# dinB (Protein DinB), Bacillus subtilis [Q02886]

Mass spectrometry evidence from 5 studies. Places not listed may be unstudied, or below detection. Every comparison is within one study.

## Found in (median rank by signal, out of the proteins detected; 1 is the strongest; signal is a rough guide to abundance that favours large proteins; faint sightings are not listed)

- cultured cells; #1200 of 1700 (3 studies, 850 to 1200)
- pellicle biofilm; #1700 of 2500 (1 study)

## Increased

- Bacillus subtilis 168 cells grown in LB; transition phase vs late exponential phase, ymcA deletion: 2.1x (n=4)
- pellicle biofilm of Bacillus subtilis NCIB 3610; 20 h vs 8 h of biofilm growth: 2.5x (n=3)
- pellicle biofilm of Bacillus subtilis NCIB 3610; 32 h vs 8 h of biofilm growth: 6.3x (n=3)